Title: thyA Thymidylate synthase in Escherichia coli

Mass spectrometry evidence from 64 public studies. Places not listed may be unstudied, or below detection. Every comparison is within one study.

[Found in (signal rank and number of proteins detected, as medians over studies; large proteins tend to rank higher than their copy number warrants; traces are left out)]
  cultured cells (Escherichia coli with Escherichia virus T7) [no. 570 of 2700 (1 study)]
  cultured cells (Escherichia coli with Piromyces finnis) [no. 650 of 1600 (1 study)]
  cultured cells [no. 780 of 1800 (54 studies, middle half 640 to 900)]
  cultured cells (Escherichia coli with Escherichia phage hildybeyeler) [no. 950 of 2400 (1 study)]
  adhered cells [no. 620 of 950 (1 study)]
  biofilm [no. 1200 of 2100 (2 studies, 860 to 1500)]
  SNU-C5 cells (Homo sapiens with Escherichia coli) [no. 6000 of 9100 (1 study)]

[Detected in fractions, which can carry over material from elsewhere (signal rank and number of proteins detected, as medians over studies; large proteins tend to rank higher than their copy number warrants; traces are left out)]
  cultured cells, protein aggregates [no. 480 of 2400 (1 study)]

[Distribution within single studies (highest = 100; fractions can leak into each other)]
  fractions of cultured cells: membrane vesicles, gradient fraction 8 100, membrane vesicles 96, membrane vesicles, gradient fraction 10 72, membrane vesicles, gradient fraction 7 70, down to membrane vesicles, gradient fraction 3 37

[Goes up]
  Escherichia coli K-12 cells growing in LB | 90 min outgrowth vs stationary phase (0 min) | 1.7x (n=2)
  20S particles from sucrose gradients of Escherichia coli K-12 cells vs 30S ribosomal particles from sucrose gradients of Escherichia coli K-12 cells | 20S particles vs 30S particles, both in rneΔMTS strain | 2.5x (n=3)
  Escherichia coli ATCC 25922 grown to early stationary phase in Mueller-Hinton broth | nitroxoline-resistant mutant M10 vs wild type | 2.5x (n=4)
  Escherichia coli K-12 MG1655 cultures | 5x rnpA49 amplification vs rnpA49 parent, both at 40 C | 1.3x (n=2)
  Escherichia coli BW25113 cells grown in M9 minimal medium | glucose plus casamino acids vs glucose only, wild type | 1.5x (n=3)
  Escherichia coli cells grown in M9 minimal medium | glucose plus casamino acids vs glucose only, strain LY177 | 1.6x (n=3)
  human SNU-C5 colorectal cancer cells | EPEC-0 infection (2 h) vs uninfected | 20x (n=2)
  human SNU-C5 colorectal cancer cells | EPEC-1 infection (2 h) vs uninfected | 94x (n=2)
  human SNU-C5 colorectal cancer cells | EPEC-2 infection (2 h) vs uninfected | 77x (n=2)
  human SNU-C5 colorectal cancer cells | EPEC-1 TirAA infection (2 h) vs uninfected | 120x (n=2)

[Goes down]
  Escherichia coli K-12 cells | editing-deficient IleRS vs wild-type IleRS, both with clpB deletion and valine added | 1.6x (n=4)
  Escherichia coli K-12 cells | editing-deficient IleRS vs wild-type IleRS, both with clpB deletion and norvaline added | 1.6x (n=4)
  Escherichia coli K-12 cells | valine added vs no addition, editing-deficient IleRS with clpB deletion | 1.6x (n=4)
  Escherichia coli K-12 cells | norvaline added vs no addition, editing-deficient IleRS with clpB deletion | 1.6x (n=4); this study has 2 more such comparisons
  engineered formatotrophic Escherichia coli K4 strains | evolved K4Me1 vs K4e parental strain | 6.5x (n=3)

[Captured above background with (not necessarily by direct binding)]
  probe-labelled Escherichia coli K-12 cells, avidin pull-down | probe A-PM-P2 50 µM vs DMSO | 3.1x (n=4)

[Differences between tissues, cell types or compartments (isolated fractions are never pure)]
  Escherichia coli cultured cells | outer membrane vesicles vs parent whole bacteria | 5.8x higher (n=3)